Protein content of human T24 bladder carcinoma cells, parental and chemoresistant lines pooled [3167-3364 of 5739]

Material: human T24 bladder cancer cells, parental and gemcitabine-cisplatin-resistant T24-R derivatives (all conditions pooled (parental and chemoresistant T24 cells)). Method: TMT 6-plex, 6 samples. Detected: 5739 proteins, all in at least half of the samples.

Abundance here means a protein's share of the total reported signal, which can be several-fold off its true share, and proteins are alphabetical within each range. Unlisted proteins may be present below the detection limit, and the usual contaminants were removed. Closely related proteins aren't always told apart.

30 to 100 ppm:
Testis secretory sperm-binding protein Li 201a (A0A140VK74); 28S ribosomal protein S18b, mitochondrial (A0A1U9X819); RING-type E3 ubiquitin transferase (A0A1U9X8R9); Tyrosine-protein phosphatase non-receptor type (A8K6H6); cDNA FLJ76883, highly similar to Homo sapiens FKSG44 gene (FKSG44), mRNA (A8K6L3); Cyclin-H (A8K6Q5); cDNA FLJ75784, highly similar to Homo sapiens CD3E antigen, epsilon polypeptide associated protein (CD3EAP), mRNA (A8K818); RNA 3'-terminal-phosphate cyclase (ATP) (A8K8K1); cDNA FLJ76940, highly similar to Homo sapiens ubiquitin specific peptidase 8 (USP8), mRNA (A8K8N5); cDNA FLJ75421, highly similar to Homo sapiens lung seven transmembrane receptor 1 (LUSTR1) mRNA (A8KAM7); ATP-binding cassette sub-family B member 10, mitochondrial (ABCB10); Acyl-CoA dehydrogenase short/branched chain isoform 1 (ACADSB); Lysosomal acid phosphatase (ACP2); Disintegrin and metalloproteinase domain-containing protein 17 (ADAM17); Agrin (AGRN); AIDA protein (AIDA); tRNA endonuclease ANKZF1 (ANKZF1); Non-specific serine/threonine protein kinase (ARAF); ARHGAP12 (ARHGAP12); ARHGAP35 (ARHGAP35); Ankyrin repeat and SOCS box protein 1 (ASB1); Activating signal cointegrator 1 complex subunit 1 (ASCC1); Tether containing UBX domain for GLUT4 (ASPSCR1); Activating transcription factor 7 interacting protein, isoform CRA_a (ATF7IP); Serine-protein kinase ATM (ATM); ATP synthase subunit epsilon-like protein, mitochondrial (ATP5F1EP2); ATP synthase F(0) complex subunit e, mitochondrial (ATP5ME); ATP5MF-PTCD1 readthrough (ATP5MF-PTCD1).
V-type proton ATPase 116 kDa subunit a 2 (ATP6V0A2); cDNA, FLJ92932, highly similar to Homo sapiens serine/threonine kinase 38 (STK38), mRNA (B2R6F9); Autophagy protein 5 (B3KMH8); Phosphatidate cytidylyltransferase (B3KNK4); cDNA FLJ35469 fis, clone SMINT2006205, highly similar to Homo sapiens calcium binding and coiled-coil domain 1 (CALCOCO1), mRNA (B3KS47); Phosphodiesterase (B3KT60); Mortality factor 4-like protein 2 (B3KWX6); cDNA FLJ57256, highly similar to Plexin-A1 (B4DE20); cDNA FLJ57931, highly similar to MORC family CW-type zinc finger 3 (B4DHJ4); cDNA FLJ57430, highly similar to DNA-directed RNA polymerase II 33 kDa polypeptide (B7Z6D1); DNA ligase (B7Z6I3); cDNA FLJ61632, highly similar to SH3 domain-binding protein 1 (B7Z6Y3); cDNA, FLJ79444, highly similar to 2-oxoisovalerate dehydrogenase subunit beta, mitochondrial (B7ZB80); B-cell lymphoma/leukemia 10 (BCL10); Dehydrogenase/reductase SDR family member 6 (BDH2); BolA-like protein 2 (BOLA2); Bromodomain containing 1, isoform CRA_a (BRD1); Chromosome 10 open reading frame 4, isoform CRA_b (C10orf4); Uncharacterized protein C11orf98 (C11orf98); Complement C3 (C3); Carbonic anhydrase 13 (CA13); Coiled-coil domain-containing protein 12 (CCDC12); Cyclin-K (CCNK); Tetraspanin (CD81); Cell division cycle 34, isoform CRA_a (CDC34); Cadherin-2 (CDH2); Charged multivesicular body protein 7 (CHMP7); COX assembly mitochondrial protein 2 homolog (CMC2).
Conserved oligomeric Golgi complex subunit 7 (COG7); COMM domain-containing protein 10 (COMMD10); COMM domain-containing protein 8 (COMMD8); Cytochrome c oxidase subunit 7A2, mitochondrial (COX7A2); Cytochrome c oxidase subunit 7C, mitochondrial (COX7C); Carbamoyl-phosphate synthase [ammonia], mitochondrial (CPS1); Quinone oxidoreductase-like protein 1 (CRYZL1); Cytochrome b5 type B (CYB5B); 5'-(N(7)-methylguanosine 5'-triphospho)-[mRNA] hydrolase (DCP1A); Dynactin subunit 6 (DCTN6); ATP-dependent RNA helicase DDX19A (DDX19A); Probable ATP-dependent RNA helicase DDX28 (DDX28); Direct IAP-binding protein with low pI (DIABLO); Uncharacterized protein DKFZp686P17171 (DKFZp686P17171); DnaJ homolog subfamily C member 10 (DNAJC10); Kinetochore-associated protein DSN1 homolog (DSN1); Segment polarity protein dishevelled homolog DVL-2 (DVL2); Mitochondrial twinkle protein (E5KSY5); RNA polymerase II elongation factor ELL (ELL); ELMO domain-containing protein 2 (ELMOD2); Elongator complex protein 6 (ELP6); ER membrane protein complex subunit 3 (EMC3); Alpha-endosulfine (ENSA); EGF domain-specific O-linked N-acetylglucosamine transferase (EOGT); Endoplasmic reticulum metallopeptidase 1 (ERMP1); Protein FAM114A2 (FAM114A2); Protein FAM83D (FAM83D); Ubiquitin-like FUBI-ribosomal protein eS30 fusion protein (FAU).
Adrenodoxin, mitochondrial (FDX1); FAD synthase (FLAD1); Farnesyltransferase, CAAX box, alpha, isoform CRA_a (FNTA); Focadhesin (FOCAD); Glycosyltransferase 8 domain-containing protein 1 (GLT8D1); GEM interacting protein, isoform CRA_b (GMIP); Guanine nucleotide binding protein-like 3 (Nucleolar)-like, isoform CRA_b (GNL3L); G patch domain-containing protein 4 (GPATCH4); Phospholipid hydroperoxide glutathione peroxidase GPX4 (GPX4); General transcription factor IIH subunit 3 (GTF2H3); General transcription factor IIH subunit 4 (GTF2H4); Hepatoma-derived growth factor, related protein 3, isoform CRA_a (HDGFRP3); HLA class I histocompatibility antigen, A alpha chain (HLA-A); Heat shock factor protein 1 (HSF1); BRISC and BRCA1-A complex member 1 (HSPC142); Interferon regulatory factor 2-binding protein 1 (IRF2BP1); Inositol-tetrakisphosphate 1-kinase (ITPK1); Tyrosine-protein kinase (JAK1); LanC-like protein 2 (LANCL2); Dual specificity mitogen-activated protein kinase kinase 4 (MAP2K4); Stress-activated protein kinase JNK (MAPK8); MARCKS-related protein (MARCKSL1); Methylcrotonoyl-CoA carboxylase subunit alpha, mitochondrial (MCCC1); Calcium uniporter protein, mitochondrial (MCU); Mediator of RNA polymerase II transcription subunit 24 (MED24); Melanotransferrin (MELTF); RNA N(6)-adenosine-methyltransferase METTL16 (METTL16); CDK-activating kinase assembly factor MAT1 (MNAT1).
Vacuolar fusion protein MON1 homolog B (MON1B); Large ribosomal subunit protein bL21m (MRPL21); Peptidyl-tRNA hydrolase ICT1, mitochondrial (MRPL58); 28S ribosomal protein S34, mitochondrial (MRPS34); Myocardin-related transcription factor B (MRTFB); DNA mismatch repair protein Msh3 (MSH3); Myeloid-associated differentiation marker (MYADM); NAD kinase 2, mitochondrial (NADK2); Glutamine-dependent NAD(+) synthetase (NADSYN1); SH2/SH3 adapter protein NCK1 (NCK1); NADH dehydrogenase [ubiquinone] 1 beta subcomplex subunit 11, mitochondrial (NDUFB11); NIF3-like protein 1 (NIF3L1); Nitric oxide-associated protein 1 (NOA1); Nucleolar protein 7, 27kDa, isoform CRA_a (NOL7); Cytosolic Fe-S cluster assembly factor NUBP2 (NUBP2); Oxidized purine nucleoside triphosphate hydrolase (NUDT1); Diphosphoinositol polyphosphate phosphohydrolase 1 (NUDT3); Nuclear valosin-containing protein-like (NVL); Oxysterol-binding protein (OSBPL2); Protein kinase C and casein kinase substrate in neurons 3, isoform CRA_b (PACSIN3); Non-specific serine/threonine protein kinase (PAK4); Partitioning defective 3 homolog (PARD3); Pre-B-cell leukemia transcription factor-interacting protein 1 (PBXIP1); Myomegalin (PDE4DIP); PECI protein (PECI); Glucose 1,6-bisphosphate synthase (PGM2L1); 14 kDa phosphohistidine phosphatase (PHPT1); PIBF1 protein (PIBF1).
DNA-directed RNA polymerases I and III subunit RPAC1 (POLR1C); Serine/threonine-protein phosphatase 4 regulatory subunit 2 (PPP4R2); Preimplantation protein 3, isoform CRA_a (PREI3); Major prion protein (PRNP); Proline rich 11, isoform CRA_a (PRR11); PTENbeta (PTEN); PTPN9 protein (PTPN9); Transcriptional regulator protein Pur-beta (PURB); Paxillin (PXN); RBM1 (Q2VIN3); Alpha-mannosidase (Q59E90); SEC14-like protein 1 (Q59HE8); cDNA FLJ46245 fis, clone TESTI4020596, highly similar to Homo sapiens calpain 5 (CAPN5) (Q6ZRM8); Ras-related protein Rab-5B (RAB5B); Ran-binding protein 6 (RANBP6); Ras GTPase-activating protein 3 (RASA3); RB1-inducible coiled-coil protein 1 (RB1CC1); RNA binding motif protein 5, isoform CRA_a (RBM5); RNA 3'-terminal phosphate cyclase-like protein (RCL1); Reticulophagy regulator 3 (RETREG3); Ribulose-phosphate 3-epimerase (RPE); Ribonuclease P protein subunit p40 (RPP40); Regulatory-associated protein of mTOR (RPTOR); SCARB1 protein (SCARB1); Splicing factor, arginine/serine-rich 15 (SFRS15); Mitochondrial outer membrane protein SLC25A46 (SLC25A46); SWI/SNF-related matrix-associated actin-dependent regulator of chromatin subfamily B member 1 (SMARCB1); Transcription factor Sp1 (SP1).
Maspardin (SPG21); SPRY domain-containing protein 4 (SPRYD4); Signal recognition particle 19 kDa protein (SRP19); Serine/arginine-rich-splicing factor 11 (SRSF11); Double-stranded RNA-binding protein Staufen homolog 2 (STAU2); Synaptojanin-2 (SYNJ2); Transcription initiation factor TFIID subunit 7 (TAF7); Tax1-binding protein 3 (TAX1BP3); TBC1 domain family member 15 (TBC1D15); Protein timeless homolog (TIMELESS); Metalloproteinase inhibitor 2 (TIMP2); TMEM106B protein (TMEM106B); Transmembrane protein 11, mitochondrial (TMEM11); Transmembrane protein 209 (TMEM209); Cell cycle control protein 50A (TMEM30A); TOLLIP protein (TOLLIP); Target of Myb1 membrane trafficking protein (TOM1); Torsin-1B (TOR1B); Trafficking protein particle complex subunit 5 (TRAPPC5); Ubiquitin carboxyl-terminal hydrolase 19 (USP19); Ubiquitinyl hydrolase 1 (USP32); Vacuolar protein sorting-associated protein 53 homolog (VPS53); WASH complex subunit 2A (WASHC2A); WD repeat domain phosphoinositide-interacting protein 3 (WDR45B); Wolframin (WFS1); Protein Wiz (WIZ); Protein YIPF3 (YIPF3); Zinc finger CCCH domain-containing protein 13 (ZC3H13).
Zinc finger FYVE domain-containing protein (ZFYVE16); Box C/D snoRNA protein 1 (ZNHIT6).